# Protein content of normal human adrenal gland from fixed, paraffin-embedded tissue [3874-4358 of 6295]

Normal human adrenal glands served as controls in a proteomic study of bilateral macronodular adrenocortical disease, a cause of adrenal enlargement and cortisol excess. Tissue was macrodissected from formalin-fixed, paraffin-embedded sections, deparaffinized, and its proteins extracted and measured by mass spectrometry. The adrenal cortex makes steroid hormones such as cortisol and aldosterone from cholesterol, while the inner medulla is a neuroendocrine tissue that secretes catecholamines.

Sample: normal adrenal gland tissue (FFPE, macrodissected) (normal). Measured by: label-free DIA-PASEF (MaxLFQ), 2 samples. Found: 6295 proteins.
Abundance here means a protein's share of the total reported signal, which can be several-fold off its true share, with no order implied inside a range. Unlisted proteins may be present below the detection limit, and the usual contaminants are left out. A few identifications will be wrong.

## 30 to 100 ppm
AAAS, Aladin
ABI2, Abl interactor 2
ACACB, Acetyl-CoA carboxylase 2
ACSL6, Long-chain-fatty-acid--CoA ligase 6
ADNP, Activity-dependent neuroprotector homeobox protein
AFG2A, ATPase family gene 2 protein homolog A
AFM, Afamin
AGFG2, Arf-GAP domain and FG repeat-containing protein 2
AGPAT4, 1-acyl-sn-glycerol-3-phosphate acyltransferase delta
ALAS1, 5-aminolevulinate synthase, non-specific, mitochondrial
ALG13, UDP-N-acetylglucosamine transferase subunit ALG13
AMDHD2, N-acetylglucosamine-6-phosphate deacetylase
AMFR, E3 ubiquitin-protein ligase AMFR
ANAPC1, Anaphase-promoting complex subunit 1
ANTXR2, Anthrax toxin receptor 2
APOBEC3C, DNA dC->dU-editing enzyme APOBEC-3C
ARFGAP2, ADP-ribosylation factor GTPase-activating protein 2
ARFGEF1, Brefeldin A-inhibited guanine nucleotide-exchange protein 1
ARFIP2, Arfaptin-2
ARHGAP12, Rho GTPase-activating protein 12
ARHGAP35, Rho GTPase-activating protein 35
ARHGAP4, Rho GTPase-activating protein 4
ARHGAP45, Rho GTPase-activating protein 45
ARIH1, E3 ubiquitin-protein ligase ARIH1
ARL6, ADP-ribosylation factor-like protein 6
ARMC8, Armadillo repeat-containing protein 8
ATRX, Transcriptional regulator ATRX
BABAM1, BRISC and BRCA1-A complex member 1
BAZ1B, Tyrosine-protein kinase BAZ1B
BBS2, BBSome complex member BBS2
BCO2, Carotenoid-cleaving dioxygenase, mitochondrial
BUD31, Protein BUD31 homolog
C11orf96, Uncharacterized protein C11orf96
C2CD5, C2 domain-containing protein 5
C5orf24, UPF0461 protein C5orf24
CCDC137, Coiled-coil domain-containing protein 137
CCDC69, Coiled-coil domain-containing protein 69
CD2BP2, CD2 antigen cytoplasmic tail-binding protein 2
CD36, Platelet glycoprotein 4
CD38, ADP-ribosyl cyclase/cyclic ADP-ribose hydrolase 1
CDC40, Pre-mRNA-processing factor 17
CDC42BPA, Serine/threonine-protein kinase MRCK alpha
CDH13, Cadherin-13
CELF1, CUGBP Elav-like family member 1
CEP170B, Centrosomal protein of 170 kDa protein B
CETN2, Centrin-2
CHERP, Calcium homeostasis endoplasmic reticulum protein
CHLSN, Protein cholesin
CHUK, Inhibitor of nuclear factor kappa-B kinase subunit alpha
CLN5, Bis(monoacylglycero)phosphate synthase CLN5
COG3, Conserved oligomeric Golgi complex subunit 3
CPM, Carboxypeptidase M
CRTAC1, Cartilage acidic protein 1
CSNK1D, Casein kinase I isoform delta
CSNK1G2, Casein kinase I isoform gamma-2
CTDNEP1, CTD nuclear envelope phosphatase 1
CUL1, Cullin-1
CYFIP2, Cytoplasmic FMR1-interacting protein 2
DBN1, Drebrin
DCAF10, DDB1- and CUL4-associated factor 10
DDHD2, Triacylglycerol hydrolase DDHD2
DDX56, Probable ATP-dependent RNA helicase DDX56
DENND4C, DENN domain-containing protein 4C
DIS3L2, DIS3-like exonuclease 2
DNAJC30, DnaJ homolog subfamily C member 30, mitochondrial
DOCK1, Dedicator of cytokinesis protein 1
DOCK10, Dedicator of cytokinesis protein 10
DOCK9, Dedicator of cytokinesis protein 9
DPP4, Dipeptidyl peptidase 4
DYM, Dymeclin
EBP, 3-beta-hydroxysteroid-Delta(8),Delta(7)-isomerase
EIF4G3, Eukaryotic translation initiation factor 4 gamma 3
ELAC2, Zinc phosphodiesterase ELAC protein 2
ELP2, Elongator complex protein 2
EMID1, EMI domain-containing protein 1
EXOG, Nuclease EXOG, mitochondrial
EXOSC2, Exosome complex component RRP4
FAM234A, Protein FAM234A
FAM32A, Protein FAM32A
FIG4, Polyphosphoinositide phosphatase
FITM2, Acyl-coenzyme A diphosphatase FITM2
FMC1, Protein FMC1 homolog
FYCO1, FYVE and coiled-coil domain-containing protein 1
FYTTD1, UAP56-interacting factor
GABARAPL2, Gamma-aminobutyric acid receptor-associated protein-like 2
GCA, Grancalcin
GCC2, GRIP and coiled-coil domain-containing protein 2
GDAP2, Ganglioside-induced differentiation-associated protein 2
GPC1, Glypican-1
GPR107, Protein GPR107
GSDMD, Gasdermin-D
GTF2H2/GTF2H2C, General transcription factor IIH subunit 2
GTF3C3, General transcription factor 3C polypeptide 3
GTF3C5, General transcription factor 3C polypeptide 5
H1-3, Histone H1.3
HAX1, HCLS1-associated protein X-1
HCCS, Holocytochrome c-type synthase
HEATR5A, HEAT repeat-containing protein 5A
HERC2, E3 ubiquitin-protein ligase HERC2
HLCS, Biotin--protein ligase
HMBS, Porphobilinogen deaminase
HMGA1, High mobility group protein HMG-I/HMG-Y
HSF1, Heat shock factor protein 1
HSPA13, Heat shock 70 kDa protein 13
IGFBP7, Insulin-like growth factor-binding protein 7
IGHV5-51, Immunoglobulin heavy variable 5-51
IL16, Pro-interleukin-16
IRAG1, Inositol 1,4,5-triphosphate receptor associated 1
ITFG2, KICSTOR complex protein ITFG2
ITGA2B, Integrin alpha-IIb
ITGA8, Integrin alpha-8
ITGA9, Integrin alpha-9
KCNAB2, Voltage-gated potassium channel subunit beta-2
KEAP1, Kelch-like ECH-associated protein 1
KIAA1671, Uncharacterized protein KIAA1671
KIF1B, Kinesin-like protein KIF1B
LIG3, DNA ligase 3
LIN7C, Protein lin-7 homolog C
LMAN2L, VIP36-like protein
LRCH2, Leucine-rich repeat and calponin homology domain-containing protein 2
LRCH4, Leucine-rich repeat and calponin homology domain-containing protein 4
LRRC14, Leucine-rich repeat-containing protein 14
LSM8, U6 snRNA-associated Sm-like protein LSm8
LTBP2, Latent-transforming growth factor beta-binding protein 2
LTBP4, Latent-transforming growth factor beta-binding protein 4
LYN, Tyrosine-protein kinase Lyn
MAGED2, Melanoma-associated antigen D2
MAIP1, m-AAA protease-interacting protein 1, mitochondrial
MAN1B1, Endoplasmic reticulum mannosyl-oligosaccharide 1,2-alpha-mannosidase
MAP1A, Microtubule-associated protein 1A
MARCO, Macrophage receptor MARCO
MARK3, MAP/microtubule affinity-regulating kinase 3
MEIS1, Homeobox protein Meis1
METAP1, Methionine aminopeptidase 1
METTL15, 12S rRNA N(4)-cytidine methyltransferase METTL15
METTL16, RNA N(6)-adenosine-methyltransferase METTL16
METTL17, Ribosome assembly protein METTL17, mitochondrial
MIOS, GATOR2 complex protein MIOS
MMAA, Methylmalonic aciduria type A protein, mitochondrial
MPG, DNA-3-methyladenine glycosylase
MPZ, Myelin protein P0
MRAS, Ras-related protein M-Ras
MRPL13, Large ribosomal subunit protein uL13m
MRPS33, Small ribosomal subunit protein mS33
MSI2, RNA-binding protein Musashi homolog 2
MSTO1, Protein misato homolog 1
MTM1, Myotubularin
MTMR9, Myotubularin-related protein 9
MVK, Mevalonate kinase
MYH14, Myosin-14
MYO9B, Unconventional myosin-IXb
NAA25, N-alpha-acetyltransferase 25, NatB auxiliary subunit
NAT10, RNA cytidine acetyltransferase
NCBP1, Nuclear cap-binding protein subunit 1
NCOA5, Nuclear receptor coactivator 5
NDUFB8, NADH dehydrogenase [ubiquinone] 1 beta subcomplex subunit 8, mitochondrial
NEK7, Serine/threonine-protein kinase Nek7
NENF, Neudesin
NFIB, Nuclear factor 1 B-type
NFRKB, Nuclear factor related to kappa-B-binding protein
NHP2, H/ACA ribonucleoprotein complex subunit 2
NOC3L, Nucleolar complex protein 3 homolog
NOL7, U3 small nucleolar RNA-associated protein NOL7
NOL9, Polynucleotide 5'-hydroxyl-kinase NOL9
NRDC, Nardilysin
NUB1, NEDD8 ultimate buster 1
NUDCD2, NudC domain-containing protein 2
NUP210, Nuclear pore membrane glycoprotein 210
NUP35, Nucleoporin NUP35
NUP37, Nucleoporin Nup37
NUP85, Nuclear pore complex protein Nup85
NXF1, Nuclear RNA export factor 1
OGFOD2, 2-oxoglutarate and iron-dependent oxygenase domain-containing protein 2
OSBP2, Oxysterol-binding protein 2
OSBPL11, Oxysterol-binding protein-related protein 11
OSBPL8, Oxysterol-binding protein-related protein 8
PACS1, Phosphofurin acidic cluster sorting protein 1
PAK4, Serine/threonine-protein kinase PAK 4
PALS2, Protein PALS2
PAPOLA, Poly(A) polymerase alpha
PARP10, Protein mono-ADP-ribosyltransferase PARP10
PCYT2, Ethanolamine-phosphate cytidylyltransferase
PDCD10, Programmed cell death protein 10
PDE2A, cGMP-dependent 3',5'-cyclic phosphodiesterase
PDGFRB, Platelet-derived growth factor receptor beta
PDLIM4, PDZ and LIM domain protein 4
PDSS2, All trans-polyprenyl-diphosphate synthase PDSS2
PECAM1, Platelet endothelial cell adhesion molecule
PEX11G, Peroxisomal membrane protein 11C
PGM3, Phosphoacetylglucosamine mutase
PIK3C3, Phosphatidylinositol 3-kinase catalytic subunit type 3
PIK3R2, Phosphatidylinositol 3-kinase regulatory subunit beta
PKP3, Plakophilin-3
PLA2G4A, Cytosolic phospholipase A2
PLCB2, 1-phosphatidylinositol 4,5-bisphosphate phosphodiesterase beta-2
PLD2, Phospholipase D2
POMT1, Protein O-mannosyl-transferase 1
PPIH, Peptidyl-prolyl cis-trans isomerase H
PPP3CB, Serine/threonine-protein phosphatase 2B catalytic subunit beta isoform
PPWD1, Peptidylprolyl isomerase domain and WD repeat-containing protein 1
PREPL, Prolyl endopeptidase-like
PRG2, Bone marrow proteoglycan
PRNP, Major prion protein
PRPF3, U4/U6 small nuclear ribonucleoprotein Prp3
PSMG1, Proteasome assembly chaperone 1
PTRHD1, Putative peptidyl-tRNA hydrolase PTRHD1
PXMP4, Peroxisomal membrane protein 4
PYCR2, Pyrroline-5-carboxylate reductase 2
Q6ZSR9, Uncharacterized protein FLJ45252
RAB4A, Ras-related protein Rab-4A
RALBP1, RalA-binding protein 1
RBBP9, Serine hydrolase RBBP9
RCN3, Reticulocalbin-3
RNF214, RING finger protein 214
RNPS1, RNA-binding protein with serine-rich domain 1
RRAGC, Ras-related GTP-binding protein C
RRS1, Ribosome biogenesis regulatory protein homolog
SDCBP, Syntenin-1
SEC24D, Protein transport protein Sec24D
SEPTIN3, Neuronal-specific septin-3
SERPINA10, Protein Z-dependent protease inhibitor
SGTA, Small glutamine-rich tetratricopeptide repeat-containing protein alpha
SH3D19, SH3 domain-containing protein 19
SH3KBP1, SH3 domain-containing kinase-binding protein 1
SHFL, Shiftless antiviral inhibitor of ribosomal frameshifting protein
SIL1, Nucleotide exchange factor SIL1
SIRT2, NAD-dependent protein deacetylase sirtuin-2
SLC25A42, Mitochondrial coenzyme A transporter SLC25A42
SLC27A4, Long-chain fatty acid transport protein 4
SMARCA4, SWI/SNF-related matrix-associated actin-dependent regulator of chromatin subfamily A member 4
SMCHD1, Structural maintenance of chromosomes flexible hinge domain-containing protein 1
SMU1, WD40 repeat-containing protein SMU1
SNRPF, Small nuclear ribonucleoprotein F
SNX24, Sorting nexin-24
SPATA13, Spermatogenesis-associated protein 13
SRCAP, Helicase SRCAP
SREBF1, Sterol regulatory element-binding protein 1
STK38L, Serine/threonine-protein kinase 38-like
STK4, Serine/threonine-protein kinase 4
SYK, Tyrosine-protein kinase SYK
SYNJ1, Synaptojanin-1
TAB1, TGF-beta-activated kinase 1 and MAP3K7-binding protein 1
TBC1D8B, TBC1 domain family member 8B
TBL1XR1, F-box-like/WD repeat-containing protein TBL1XR1
TEP1, Telomerase protein component 1
THYN1, Thymocyte nuclear protein 1
TIGAR, Fructose-2,6-bisphosphatase TIGAR
TIMM13, Mitochondrial import inner membrane translocase subunit Tim13
TIMM17B, Mitochondrial import inner membrane translocase subunit Tim17-B
TIMP3, Metalloproteinase inhibitor 3
TLR3, Toll-like receptor 3
TM9SF1, Transmembrane 9 superfamily member 1
TMEM134, Transmembrane protein 134
TMEM87A, Transmembrane protein 87A
TMEM87B, Transmembrane protein 87B
TOR2A, Torsin-2A
TRAF6, TNF receptor-associated factor 6
TRIM16, Tripartite motif-containing protein 16
TRIM33, E3 ubiquitin-protein ligase TRIM33
TRIM4, E3 ubiquitin-protein ligase TRIM4
TRMT1L, tRNA (guanine(27)-N(2))-dimethyltransferase
TTC28, Tetratricopeptide repeat protein 28
UBAP2, Ubiquitin-associated protein 2
UBE2O, (E3-independent) E2 ubiquitin-conjugating enzyme
UBE4B, Ubiquitin conjugation factor E4 B
USP10, Ubiquitin carboxyl-terminal hydrolase 10
USP8, Ubiquitin carboxyl-terminal hydrolase 8
VARS2, Valine--tRNA ligase, mitochondrial
VPS28, Vacuolar protein sorting-associated protein 28 homolog
WASHC2A, WASH complex subunit 2A
WBP11, WW domain-binding protein 11
WDR36, WD repeat-containing protein 36
WDR45B, WD repeat domain phosphoinositide-interacting protein 3
WIZ, Protein Wiz
XPO5, Exportin-5
YY1, Transcriptional repressor protein YY1
ZFP36L2, mRNA decay activator protein ZFP36L2
ZFR, Zinc finger RNA-binding protein

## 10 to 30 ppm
ABCB8, Mitochondrial potassium channel ATP-binding subunit
ABI3BP, Target of Nesh-SH3
ACADL, Long-chain specific acyl-CoA dehydrogenase, mitochondrial
ACTL6A, Actin-like protein 6A
ADCK1, AarF domain-containing protein kinase 1
AGO2, Protein argonaute-2
AHCTF1, Protein ELYS
AKAP13, A-kinase anchor protein 13
AKT2, RAC-beta serine/threonine-protein kinase
ALG11, GDP-Man:Man(3)GlcNAc(2)-PP-Dol alpha-1,2-mannosyltransferase
ALG14, UDP-N-acetylglucosamine transferase subunit ALG14
ARHGAP30, Rho GTPase-activating protein 30
ARHGAP5, Rho GTPase-activating protein 5
ARHGEF11, Rho guanine nucleotide exchange factor 11
ARPC1A, Actin-related protein 2/3 complex subunit 1A
ARRB2, Beta-arrestin-2
ASMTL, Probable bifunctional dTTP/UTP pyrophosphatase/methyltransferase protein
ATP2A3, Sarcoplasmic/endoplasmic reticulum calcium ATPase 3
ATP2B3, Plasma membrane calcium-transporting ATPase 3
BBS1, BBSome complex member BBS1
BBS9, Protein PTHB1
BICC1, Protein bicaudal C homolog 1
BLTP2, Bridge-like lipid transfer protein family member 2
BORCS5, BLOC-1-related complex subunit 5
BRD4, Bromodomain-containing protein 4
BRIX1, Ribosome biogenesis protein BRX1 homolog
C1orf198, Uncharacterized protein C1orf198
CASP8, Caspase-8
CBL, E3 ubiquitin-protein ligase CBL
CCS, Copper chaperone for superoxide dismutase
CDC16, Cell division cycle protein 16 homolog
CFAP20, Cilia- and flagella-associated protein 20
CLIP2, CAP-Gly domain-containing linker protein 2
CLYBL, Citramalyl-CoA lyase, mitochondrial
CNRIP1, CB1 cannabinoid receptor-interacting protein 1
CRTAP, Cartilage-associated protein
CSPG4, Chondroitin sulfate proteoglycan 4
CUL7, Cullin-7
DCAF11, DDB1- and CUL4-associated factor 11
DDA1, DET1- and DDB1-associated protein 1
DDX10, Probable ATP-dependent RNA helicase DDX10
DDX28, Probable ATP-dependent RNA helicase DDX28
DDX60L, Probable ATP-dependent RNA helicase DDX60-like
DENND2B, DENN domain-containing protein 2B
DHX38, Pre-mRNA-splicing factor ATP-dependent RNA helicase PRP16
DIDO1, Death-inducer obliterator 1
DIP2B, Disco-interacting protein 2 homolog B
DMAP1, DNA methyltransferase 1-associated protein 1
DNAJC12, DnaJ homolog subfamily C member 12
DTNBP1, Dysbindin
ECHDC1, Ethylmalonyl-CoA decarboxylase
EMILIN2, EMILIN-2
ENG, Endoglin
ENGASE, Cytosolic endo-beta-N-acetylglucosaminidase
ENPP5, Ectonucleotide pyrophosphatase/phosphodiesterase family member 5
ERAP2, Endoplasmic reticulum aminopeptidase 2
ERGIC3, Endoplasmic reticulum-Golgi intermediate compartment protein 3
FADS3, Fatty acid desaturase 3
FAM50A, Protein FAM50A
FAM91A1, Protein FAM91A1
FASTKD3, FAST kinase domain-containing protein 3, mitochondrial
FGD4, FYVE, RhoGEF and PH domain-containing protein 4
FGL2, Fibroleukin
FKBP9, Peptidyl-prolyl cis-trans isomerase FKBP9
FNBP1, Formin-binding protein 1
FRYL, Protein furry homolog-like
GADD45GIP1, Large ribosomal subunit protein mL64
GATAD2A, Transcriptional repressor p66-alpha
GATAD2B, Transcriptional repressor p66-beta
GATB, Glutamyl-tRNA(Gln) amidotransferase subunit B, mitochondrial
GCC1, GRIP and coiled-coil domain-containing protein 1
GLE1, mRNA export factor GLE1
GLYR1, Cytokine-like nuclear factor N-PAC
GMIP, GEM-interacting protein
GOLM2, Protein GOLM2
GP1BA, Platelet glycoprotein Ib alpha chain
HAAO, 3-hydroxyanthranilate 3,4-dioxygenase
HAL, Histidine ammonia-lyase
HDDC2, 5'-deoxynucleotidase HDDC2
HRAS, GTPase HRas
IFIT2, Interferon-induced protein with tetratricopeptide repeats 2
INHA, Inhibin alpha chain
IREB2, Iron-responsive element-binding protein 2
ITCH, E3 ubiquitin-protein ligase Itchy homolog
ITGB3, Integrin beta-3
JCHAIN, Immunoglobulin J chain
KANK3, KN motif and ankyrin repeat domain-containing protein 3
KCNQ1, Potassium voltage-gated channel subfamily KQT member 1
KIF1A, Kinesin-like protein KIF1A
KLC2, Kinesin light chain 2
KPNA4, Importin subunit alpha-3
KRR1, KRR1 small subunit processome component homolog
LGALS9, Galectin-9
LIPA, Lysosomal acid lipase/cholesteryl ester hydrolase
LMCD1, LIM and cysteine-rich domains protein 1
LRRC40, Leucine-rich repeat-containing protein 40
LRRC57, Leucine-rich repeat-containing protein 57
LRRC8C, Volume-regulated anion channel subunit LRRC8C
LRRFIP1, Leucine-rich repeat flightless-interacting protein 1
LRSAM1, E3 ubiquitin-protein ligase LRSAM1
MAD1L1, Mitotic spindle assembly checkpoint protein MAD1
MAP6, Microtubule-associated protein 6
MED23, Mediator of RNA polymerase II transcription subunit 23
METTL13, eEF1A lysine and N-terminal methyltransferase
MGMT, Methylated-DNA--protein-cysteine methyltransferase
MICOS13, MICOS complex subunit MIC13
MRPL51, Large ribosomal subunit protein mL51
MRPL57, Large ribosomal subunit protein mL63
MRPS30, Large ribosomal subunit protein mL65
MRPS35, Small ribosomal subunit protein mS35
MTFP1, Mitochondrial fission process protein 1
MYORG, Myogenesis-regulating glycosidase
NCF2, Neutrophil cytosol factor 2
NDE1, Nuclear distribution protein nudE homolog 1
NDUFAF5, Arginine-hydroxylase NDUFAF5, mitochondrial
NF2, Merlin
NKIRAS2, NF-kappa-B inhibitor-interacting Ras-like protein 2
NMRAL1, NmrA-like family domain-containing protein 1
NUDT12, NAD-capped RNA hydrolase NUDT12
NUP160, Nuclear pore complex protein Nup160
NUP88, Nuclear pore complex protein Nup88
P4HTM, Transmembrane prolyl 4-hydroxylase
PAH, Phenylalanine-4-hydroxylase
PARP14, Protein mono-ADP-ribosyltransferase PARP14
PCMTD1, Protein-L-isoaspartate O-methyltransferase domain-containing protein 1
PLCD3, 1-phosphatidylinositol 4,5-bisphosphate phosphodiesterase delta-3
PNKD, Probable thioesterase PNKD
POLR1C, DNA-directed RNA polymerases I and III subunit RPAC1
POLR2E, DNA-directed RNA polymerases I, II, and III subunit RPABC1
POP4, Ribonuclease P protein subunit p29
PPAT, Amidophosphoribosyltransferase
PPCDC, Phosphopantothenoylcysteine decarboxylase
PPIL3, Peptidyl-prolyl cis-trans isomerase-like 3
PPP1R8, Nuclear inhibitor of protein phosphatase 1
PPP2R5E, Serine/threonine-protein phosphatase 2A 56 kDa regulatory subunit epsilon isoform
PRCC, Proline-rich protein PRCC
PREX1, Phosphatidylinositol 3,4,5-trisphosphate-dependent Rac exchanger 1 protein
PRRC2C, Protein PRRC2C
PSMG2, Proteasome assembly chaperone 2
PTDSS1, Phosphatidylserine synthase 1
PTGDS, Prostaglandin-H2 D-isomerase
PTP4A1, Protein tyrosine phosphatase type IVA 1
PWP1, Periodic tryptophan protein 1 homolog
RABEP2, Rab GTPase-binding effector protein 2
RABGAP1, Rab GTPase-activating protein 1
RAP1GDS1, Rap1 GTPase-GDP dissociation stimulator 1
RASA1, Ras GTPase-activating protein 1
REPS1, RalBP1-associated Eps domain-containing protein 1
RFK, Riboflavin kinase
RING1, E3 ubiquitin-protein ligase RING1
RIOX2, Ribosomal oxygenase 2
RIPK1, Receptor-interacting serine/threonine-protein kinase 1
SAP130, Histone deacetylase complex subunit SAP130
SCAI, Protein SCAI
SCIN, Scinderin
SCN7A, Sodium channel protein type 7 subunit alpha
SDF2, Stromal cell-derived factor 2
SEPSECS, O-phosphoseryl-tRNA(Sec) selenium transferase
SETD3, Actin-histidine N-methyltransferase
SETD7, Histone-lysine N-methyltransferase SETD7
SF3B6, Splicing factor 3B subunit 6
SHTN1, Shootin-1
SKP1, S-phase kinase-associated protein 1
SLC25A16, Solute carrier family 25 member 16
SLC2A4, Solute carrier family 2, facilitated glucose transporter member 4
SLC35A4, SLC35A4 upstream open reading frame protein
SLC39A14, Metal cation symporter ZIP14
SLC4A1AP, Kanadaptin
SMYD5, Protein-lysine N-trimethyltransferase SMYD5
SNRPB2, U2 small nuclear ribonucleoprotein B''
SNX32, Sorting nexin-32
SPRYD7, SPRY domain-containing protein 7
SRSF11, Serine/arginine-rich splicing factor 11
ST7, Suppressor of tumorigenicity 7 protein
SULT1E1, Sulfotransferase 1E1
SUMO1, Small ubiquitin-related modifier 1
SYDE1, Rho GTPase-activating protein SYDE1
TBC1D10B, TBC1 domain family member 10B
TBC1D20, TBC1 domain family member 20
TBCEL, Tubulin-specific chaperone cofactor E-like protein
TCEA1, Transcription elongation factor A protein 1
TFE3, Transcription factor E3
TIA1, Cytotoxic granule associated RNA binding protein TIA1
TJAP1, Tight junction-associated protein 1
TMEM214, Transmembrane protein 214
TMEM223, Transmembrane protein 223
TMTC3, Protein O-mannosyl-transferase TMTC3
TPCN1, Two pore channel protein 1
TRAPPC8, Trafficking protein particle complex subunit 8
TRIM21, E3 ubiquitin-protein ligase TRIM21
TRIM32, E3 ubiquitin-protein ligase TRIM32
TRMT61A, tRNA (adenine(58)-N(1))-methyltransferase catalytic subunit TRMT61A
TSPYL5, Testis-specific Y-encoded-like protein 5
TTC39B, Tetratricopeptide repeat protein 39B
TUBGCP2, Gamma-tubulin complex component 2
UAP1, UDP-N-acetylhexosamine pyrophosphorylase
UBR1, E3 ubiquitin-protein ligase UBR1
USP19, Ubiquitin carboxyl-terminal hydrolase 19
USP30, Ubiquitin carboxyl-terminal hydrolase 30
VSIG4, V-set and immunoglobulin domain-containing protein 4
WDR11, WD repeat-containing protein 11
WDR55, WD repeat-containing protein 55
XRCC1, DNA repair protein XRCC1
ZMYM4, Zinc finger MYM-type protein 4
ZNF185, Zinc finger protein 185
ZNF384, Zinc finger protein 384
ZNF787, Zinc finger protein 787